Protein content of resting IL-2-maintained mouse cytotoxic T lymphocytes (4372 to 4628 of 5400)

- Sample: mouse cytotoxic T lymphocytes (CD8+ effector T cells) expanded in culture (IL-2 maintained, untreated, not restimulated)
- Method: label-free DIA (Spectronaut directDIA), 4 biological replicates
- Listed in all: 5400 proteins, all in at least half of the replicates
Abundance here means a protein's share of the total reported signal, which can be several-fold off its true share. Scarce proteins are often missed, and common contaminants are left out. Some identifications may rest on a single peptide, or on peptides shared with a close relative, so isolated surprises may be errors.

Gene,Accession,Description,Abundance (ppm)
Galnt6,Q8C7U7,Polypeptide N-acetylgalactosaminyltransferase 6,2.7
Nsmaf,O35242,Protein FAN,2.7
Med22,Q62276,Mediator of RNA polymerase II transcription subunit 22,2.7
Srfbp1,Q9CZ91,Serum response factor-binding protein 1,2.7
Hira,Q61666,Protein HIRA,2.7
Vrk3,Q8K3G5,Serine/threonine-protein kinase VRK3,2.7
Trmt10c,Q3UFY8,tRNA methyltransferase 10 homolog C,2.7
Tmem147,Q9CQG6,BOS complex subunit TMEM147,2.7
Lamtor3,O88653,Ragulator complex protein LAMTOR3,2.7
Cdyl,Q9WTK2,Chromodomain Y-like protein,2.7
Cradd,O88843,Death domain-containing protein CRADD,2.7
Nacc1,Q7TSZ8,Nucleus accumbens-associated protein 1,2.7
Macrod1,Q922B1,ADP-ribose glycohydrolase MACROD1,2.7
Tmbim6,Q9D2C7,Bax inhibitor 1,2.7
Mlf2,Q99KX1,Myeloid leukemia factor 2,2.7
Stam,P70297,Signal transducing adapter molecule 1,2.7
Phf23,Q8BSN5,PHD finger protein 23,2.7
Cyb561d2,Q9WUE3,Transmembrane reductase CYB561D2,2.7
Fhl2,O70433,Four and a half LIM domains protein 2,2.7
Gfer,P56213,FAD-linked sulfhydryl oxidase ALR,2.7
Ccdc43,Q9CR29,Coiled-coil domain-containing protein 43,2.7
Obi1,Q8K2Y0,ORC ubiquitin ligase 1,2.7
Ipo8,Q7TMY7,Importin-8,2.7
Ssbp4,Q3U4B1,Single stranded DNA-binding protein 4,2.7
Rce1,P57791,CAAX prenyl protease 2,2.7
Map3k7,Q62073,Mitogen-activated protein kinase kinase kinase 7,2.7
Mis12,Q9CY25,Protein MIS12 homolog,2.7
Aasdhppt,Q9CQF6,L-aminoadipate-semialdehyde dehydrogenase-phosphopantetheinyl transferase,2.6
Rnf25,Q9QZR0,E3 ubiquitin-protein ligase RNF25,2.6
Atp1a4,Q9WV27,Sodium/potassium-transporting ATPase subunit alpha-4,2.6
Fbxo3,Q9DC63,F-box only protein 3,2.6
Pros1,Q08761,Vitamin K-dependent protein S,2.6
Rpp38,Q80UU2,Ribonuclease P protein subunit p38,2.6
Uri1,Q3TLD5,Unconventional prefoldin RPB5 interactor,2.6
Nfrkb,Q6PIJ4,Nuclear factor related to kappa-B-binding protein,2.6
Timm29,Q8BGX2,Mitochondrial import inner membrane translocase subunit Tim29,2.6
Ralb,Q9JIW9,Ras-related protein Ral-B,2.6
Map2k7,Q8CE90,Dual specificity mitogen-activated protein kinase kinase 7,2.6
Nsmce1,Q9D720,Non-structural maintenance of chromosomes element 1 homolog,2.6
Mplkip,Q9D011,M-phase-specific PLK1-interacting protein,2.6
Hagh,Q99KB8,"Hydroxyacylglutathione hydrolase, mitochondrial",2.6
Gtf2a1,Q99PM3,Transcription initiation factor IIA subunit 1,2.6
Tmf1,B9EKI3,TATA element modulatory factor,2.5
Ano6,Q6P9J9,Anoctamin-6,2.5
Pithd1,Q8BWR2,PITH domain-containing protein 1,2.5
Rfk,Q8CFV9,Riboflavin kinase,2.5
Cnpy4,Q8BQ47,Protein canopy homolog 4,2.5
Chchd7,Q8K2Q5,Coiled-coil-helix-coiled-coil-helix domain-containing protein 7,2.5
Rab15,Q8K386,Ras-related protein Rab-15,2.5
Ogfod1,Q3U0K8,Prolyl 3-hydroxylase OGFOD1,2.5
Cdca3,Q99M54,Cell division cycle-associated protein 3,2.5
Abhd12,Q99LR1,Lysophosphatidylserine lipase ABHD12,2.5
Ccnl1,Q52KE7,Cyclin-L1,2.5
Limk2,O54785,LIM domain kinase 2,2.5
Slamf1,Q9QUM4,Signaling lymphocytic activation molecule,2.5
Prnp,P04925,Major prion protein,2.5
Mcat,Q8R3F5,"Malonyl-CoA-acyl carrier protein transacylase, mitochondrial",2.5
Wdr91,Q7TMQ7,WD repeat-containing protein 91,2.5
Ergic2,Q9CR89,Endoplasmic reticulum-Golgi intermediate compartment protein 2,2.4
Cdc42se2,Q8BGH7,CDC42 small effector protein 2,2.4
Dnm3,Q8BZ98,Dynamin-3,2.4
Mrpl34,Q99N91,Large ribosomal subunit protein bL34m,2.4
Ess2,O70279,Splicing factor ESS-2 homolog,2.4
Slc35c1,Q8BLX4,GDP-fucose transporter 1,2.4
Sppl2a,Q9JJF9,Signal peptide peptidase-like 2A,2.4
Ttc9c,Q810A3,Tetratricopeptide repeat protein 9C,2.4
Mtmr3,Q8K296,"Phosphatidylinositol-3,5-bisphosphate 3-phosphatase MTMR3",2.4
Ckap2,Q3V1H1,Cytoskeleton-associated protein 2,2.4
Casp7,P97864,Caspase-7,2.4
Unc119,Q9Z2R6,Protein unc-119 homolog A,2.4
Scnm1,Q8K136,Sodium channel modifier 1,2.4
Ep400,Q8CHI8,E1A-binding protein p400,2.4
Eif4ebp2,P70445,Eukaryotic translation initiation factor 4E-binding protein 2,2.4
Dhx35,A2ACQ1,DEAH (Asp-Glu-Ala-His) box polypeptide 35,2.4
Lgalsl,Q8VED9,Galectin-related protein,2.4
Snupn,Q80W37,Snurportin-1,2.4
Acd,Q5EE38,Adrenocortical dysplasia protein,2.4
Blm,O88700,RecQ-like DNA helicase BLM,2.4
Sfswap,Q3USH5,"Splicing factor, suppressor of white-apricot homolog",2.4
Osbpl2,Q8BX94,Oxysterol-binding protein-related protein 2,2.4
Dnajc19,Q9CQV7,Mitochondrial import inner membrane translocase subunit TIM14,2.4
Dolpp1,Q9JMF7,Dolichyldiphosphatase 1,2.4
Rabac1,Q9Z0S9,Prenylated Rab acceptor protein 1,2.4
Scamp4,Q9JKV5,Secretory carrier-associated membrane protein 4,2.4
Znhit3,Q9CQK1,Zinc finger HIT domain-containing protein 3,2.4
Sp140,Q6NSQ5,Sp140 nuclear body protein,2.4
Syvn1,Q9DBY1,E3 ubiquitin-protein ligase synoviolin,2.4
Ndufaf3,Q9JKL4,NADH dehydrogenase [ubiquinone] 1 alpha subcomplex assembly factor 3,2.4
Gmnn,O88513,Geminin,2.4
Bloc1s2,Q9CWG9,Biogenesis of lysosome-related organelles complex 1 subunit 2,2.4
Hspa2,P17156,Heat shock-related 70 kDa protein 2,2.4
Fanca,Q9JL70,Fanconi anemia group A protein homolog,2.4
Ubash3b,Q8BGG7,Ubiquitin-associated and SH3 domain-containing protein B,2.4
Cgas,Q8C6L5,Cyclic GMP-AMP synthase,2.4
Cep41,Q99NF3,Centrosomal protein of 41 kDa,2.4
Scyl3,Q9DBQ7,Protein-associating with the carboxyl-terminal domain of ezrin,2.4
Cenpc,P49452,Centromere protein C,2.3
Med31,Q9CXU1,Mediator of RNA polymerase II transcription subunit 31,2.3
Slc6a6,O35316,Sodium- and chloride-dependent taurine transporter,2.3
Dalrd3,Q6PJN8,DALR anticodon-binding domain-containing protein 3,2.3
Dtl,Q3TLR7,Denticleless protein homolog,2.3
Gpn3,Q9D3W4,GPN-loop GTPase 3,2.3
Tagap,B2RWW0,T-cell activation Rho GTPase-activating protein,2.3
Fdx2,Q9CPW2,"Ferredoxin-2, mitochondrial",2.3
Pdlim5,Q8CI51,PDZ and LIM domain protein 5,2.3
Synj2bp,Q9D6K5,Synaptojanin-2-binding protein,2.3
Mmgt1,Q8K273,ER membrane protein complex subunit 5,2.3
Xpo6,Q924Z6,Exportin-6,2.3
Slc37a4,A0A1L1SUI3,"Solute carrier family 37 (glucose-6-phosphate transporter), member 4",2.3
Usp16,Q99LG0,Ubiquitin carboxyl-terminal hydrolase 16,2.3
Ifrd2,Q9D8U0,Interferon-related developmental regulator 2,2.3
Slc35b1,P97858,Solute carrier family 35 member B1,2.3
Ube3c,Q80U95,Ubiquitin-protein ligase E3C,2.3
Tex264,E9Q137,Testis-expressed protein 264 homolog,2.3
Men1,O88559,Menin,2.3
Tmem11,Q8BK08,"Transmembrane protein 11, mitochondrial",2.3
Ctrc,Q3SYP2,Chymotrypsin-C,2.3
Ttpal,Q9D3D0,Alpha-tocopherol transfer protein-like,2.3
Plekha5,E9Q6H8,"Pleckstrin homology domain-containing, family A member 5",2.2
Alg9,Q8VDI9,"Alpha-1,2-mannosyltransferase ALG9",2.2
Dlgap4,B1AZP2,Disks large-associated protein 4,2.2
Cdk13,Q69ZA1,Cyclin-dependent kinase 13,2.2
Pitpnm1,O35954,Membrane-associated phosphatidylinositol transfer protein 1,2.2
Dcaf5,Q80T85,DDB1- and CUL4-associated factor 5,2.2
Flnb,Q80X90,Filamin-B,2.2
Trappc2,Q9CQP2,Trafficking protein particle complex subunit 2,2.2
Exoc6,Q8R313,Exocyst complex component 6,2.2
Kctd10,Q922M3,BTB/POZ domain-containing adapter for CUL3-mediated RhoA degradation protein 3,2.2
Pgghg,Q8BP56,Protein-glucosylgalactosylhydroxylysine glucosidase,2.2
Trim32,Q8CH72,E3 ubiquitin-protein ligase TRIM32,2.2
Klrk1,O54709,NKG2-D type II integral membrane protein,2.2
Atp6ap1,Q9R1Q9,V-type proton ATPase subunit S1,2.2
Mrpl51,Q9CPY1,Large ribosomal subunit protein mL51,2.2
Nkrf,Q8BY02,NF-kappa-B-repressing factor,2.2
Sla2,Q8R4L0,Src-like-adapter 2,2.2
Setd1a,E9PYH6,Histone-lysine N-methyltransferase SETD1A,2.2
Ahnak2,E9PYB0,AHNAK nucleoprotein 2,2.2
Mars2,Q499X9,"Methionine--tRNA ligase, mitochondrial",2.2
Tmem160,Q9D938,Transmembrane protein 160,2.2
Gpatch8,A2A6A1,G patch domain-containing protein 8,2.2
Smg6,P61406,Telomerase-binding protein EST1A,2.2
Rbmx2,Q8R0F5,"RNA-binding motif protein, X-linked 2",2.2
Vkorc1l1,Q6TEK5,Vitamin K epoxide reductase complex subunit 1-like protein 1,2.2
Tmem230,Q8CIB6,Transmembrane protein 230,2.2
Desi1,Q9CQT7,Desumoylating isopeptidase 1,2.2
Ascc1,Q9D8Z1,Activating signal cointegrator 1 complex subunit 1,2.2
Ccl1,P10146,C-C motif chemokine 1,2.2
Thap11,Q9JJD0,THAP domain-containing protein 11,2.2
Slc38a10,Q5I012,Solute carrier family 38 member 10,2.2
Chmp2b,Q8BJF9,Charged multivesicular body protein 2b,2.1
Coq3,Q8BMS4,"Ubiquinone biosynthesis O-methyltransferase, mitochondrial",2.1
Sp2,Q9D2H6,Transcription factor Sp2,2.1
Fastkd2,Q922E6,"FAST kinase domain-containing protein 2, mitochondrial",2.1
Stxbp3,Q60770,Syntaxin-binding protein 3,2.1
Arl2bp,Q9D385,ADP-ribosylation factor-like protein 2-binding protein,2.1
Atp6v0a2,P15920,V-type proton ATPase 116 kDa subunit a 2,2.1
Lrrc41,Q8K1C9,Leucine-rich repeat-containing protein 41,2.1
Mccc2,Q3ULD5,"Methylcrotonoyl-CoA carboxylase beta chain, mitochondrial",2.1
Sbno2,Q7TNB8,Protein strawberry notch homolog 2,2.1
Nt5dc2,A0A2I3BR81,5'-nucleotidase domain-containing 2,2.1
Mocos,Q14CH1,Molybdenum cofactor sulfurase,2.1
Pnisr,A2AJT4,Arginine/serine-rich protein PNISR,2.1
Tubgcp4,Q9D4F8,Gamma-tubulin complex component 4,2.1
Polr3a,B2RXC6,DNA-directed RNA polymerase subunit,2.1
Dhdh,Q9DBB8,"Trans-1,2-dihydrobenzene-1,2-diol dehydrogenase",2.1
Cox7a2,P48771,"Cytochrome c oxidase subunit 7A2, mitochondrial",2.1
Custos,Q3UY34,Protein CUSTOS,2.1
Zfx,P17012,Zinc finger X-chromosomal protein,2.1
Cdyl2,Q9D5D8,Chromodomain Y-like protein 2,2.1
Tspan14,Q8QZY6,Tetraspanin-14,2.1
Bst2,Q8R2Q8,Bone marrow stromal antigen 2,2.1
mt-Nd2,P03893,NADH-ubiquinone oxidoreductase chain 2,2.1
Selenoo,Q9DBC0,"Protein adenylyltransferase SelO, mitochondrial",2.1
Tbp,P29037,TATA-box-binding protein,2.1
Crip2,Q9DCT8,Cysteine-rich protein 2,2.1
Ephb2/Epha7,P54763,Ephrin type-B receptor 2,2.1
Prmt6,Q6NZB1,Protein arginine N-methyltransferase 6,2.1
Cbll1,Q9JIY2,E3 ubiquitin-protein ligase Hakai,2
Mrpl32,Q9DCI9,Large ribosomal subunit protein bL32m,2
Fgd3,O88842,"FYVE, RhoGEF and PH domain-containing protein 3",2
Mitd1,Q8VDV8,MIT domain-containing protein 1,2
Mtch1,Q791T5,Mitochondrial carrier homolog 1,2
Max,P28574,Protein max,2
Slc35e1,Q8CD26,Solute carrier family 35 member E1,2
Zdhhc13,Q9CWU2,Palmitoyltransferase ZDHHC13,2
Fundc1,Q9DB70,FUN14 domain-containing protein 1,2
Vps11,Q91W86,Vacuolar protein sorting-associated protein 11 homolog,2
Hacl1,Q9QXE0,2-hydroxyacyl-CoA lyase 1,2
Taf4,A0A2I3BPN6,TATA-box-binding protein-associated factor 4,2
Aamdc,Q8R0P4,Mth938 domain-containing protein,2
Mphosph6,Q9D1Q1,M-phase phosphoprotein 6,2
Dpcd,Q8BPA8,Protein DPCD,2
Mrgbp,Q9DAT2,MRG/MORF4L-binding protein,2
Ubxn6,Q99PL6,UBX domain-containing protein 6,2
Coro6,Q920M5,Coronin-6,2
Znf865,Q3U3I9,Zinc finger protein 865,2
F2r,P30558,Proteinase-activated receptor 1,2
Kif20b,Q80WE4,Kinesin-like protein KIF20B,2
Sult2a2/Sult2a1,P50236,Sulfotransferase 2A2,2
Mark3,Q03141,MAP/microtubule affinity-regulating kinase 3,2
Nfkbia,Q9Z1E3,NF-kappa-B inhibitor alpha,2
Cox7c,P17665,"Cytochrome c oxidase subunit 7C, mitochondrial",2
Katnb1,Q8BG40,Katanin p80 WD40 repeat-containing subunit B1,2
Gabpb2,P81069,GA-binding protein subunit beta-2,2
Erlec1,Q8VEH8,Endoplasmic reticulum lectin 1,2
Mgst3,Q9CPU4,"Glutathione S-transferase 3, mitochondrial",2
Fuca1,Q99LJ1,Tissue alpha-L-fucosidase,2
Nlrc5,C3VPR6,Protein NLRC5,2
Tstd3,Q9D0B5,Thiosulfate sulfurtransferase/rhodanese-like domain-containing protein 3,2
Shoc2,O88520,Leucine-rich repeat protein SHOC-2,2
Gripap1,Q8VD04,GRIP1-associated protein 1,2
Akap9,Q70FJ1,A-kinase anchor protein 9,2
Rbks,Q8R1Q9,Ribokinase,2
Gtf2a2,Q80ZM7,Transcription initiation factor IIA subunit 2,2
Ube2b,P63147,Ubiquitin-conjugating enzyme E2 B,2
Arln,Q99M08,Sarcoplasmic/endoplasmic reticulum calcium ATPase regulator ARLN,1.9
Med28,Q920D3,Mediator of RNA polymerase II transcription subunit 28,1.9
Actr5,Q80US4,Actin-related protein 5,1.9
Sumf2,Q8BPG6,Inactive C-alpha-formylglycine-generating enzyme 2,1.9
Alg3,Q8K2A8,"Dol-P-Man:Man(5)GlcNAc(2)-PP-Dol alpha-1,3-mannosyltransferase",1.9
Helz,Q6DFV5,Probable helicase with zinc finger domain,1.9
Uvrag,Q8K245,UV radiation resistance-associated protein,1.9
Bhlhe40,O35185,Class E basic helix-loop-helix protein 40,1.9
Mrpl30,Q9D7N6,Large ribosomal subunit protein uL30m,1.9
Uevld,Q3U1V6,Ubiquitin-conjugating enzyme E2 variant 3,1.9
Clptm1l,Q8BXA5,Lipid scramblase CLPTM1L,1.9
Stim2,P83093,Stromal interaction molecule 2,1.9
Taf5l,Q91WQ5,TAF5-like RNA polymerase II p300/CBP-associated factor-associated factor 65 kDa subunit 5L,1.9
Rbm12b2/Rbm12b1,Q66JV4,RNA-binding protein 12B-B,1.9
Atf3,Q60765,Cyclic AMP-dependent transcription factor ATF-3,1.9
Cdca5,Q9CPY3,Sororin,1.9
Taf8,Q9EQH4,Transcription initiation factor TFIID subunit 8,1.9
Mtnd4,P03911,NADH-ubiquinone oxidoreductase chain 4,1.9
Nom1,Q3UFM5,Nucleolar MIF4G domain-containing protein 1,1.9
Zfyve19,Q9DAZ9,Abscission/NoCut checkpoint regulator,1.9
R3hdm1,E9Q9Q2,R3H domain-containing 1,1.9
Mau2,Q9D2X5,MAU2 chromatid cohesion factor homolog,1.9
Pus3,Q9JI38,tRNA pseudouridine(38/39) synthase,1.9
Sidt2,Q8CIF6,SID1 transmembrane family member 2,1.9
Kidins220,A0A1Y7VME9,Kinase D-interacting substrate 220,1.9
Nr2c2,P49117,Nuclear receptor subfamily 2 group C member 2,1.9
Cox7b,P56393,"Cytochrome c oxidase subunit 7B, mitochondrial",1.9
Nr3c1,P06537,Glucocorticoid receptor,1.9
Tor1aip2,Q9ER81,"Torsin-1A-interacting protein 2, isoform IFRG15",1.9
Yju2,Q9D6J3,Splicing factor YJU2,1.9
Aspm,Q8CJ27,Abnormal spindle-like microcephaly-associated protein homolog,1.9
Nsl1,Q8K305,Kinetochore-associated protein NSL1 homolog,1.8
Mrpl3,Q99N95,Large ribosomal subunit protein uL3m,1.8
Tbc1d22a,Q8R5A6,TBC1 domain family member 22A,1.8
Pank4,Q80YV4,4'-phosphopantetheine phosphatase,1.8
Tmem115,Q9WUH1,Transmembrane protein 115,1.8
B3galt6,Q91Z92,"Beta-1,3-galactosyltransferase 6",1.8
Uqcc5,Q8C1Q6,Ubiquinol-cytochrome c reductase complex assembly factor 5,1.8
Ppp1r35,Q9D8C8,Protein phosphatase 1 regulatory subunit 35,1.8
Spdl1,Q923A2,Protein Spindly,1.8
Mipep,A6H611,Mitochondrial intermediate peptidase,1.8
Dyrk1a,Q61214,Dual specificity tyrosine-phosphorylation-regulated kinase 1A,1.8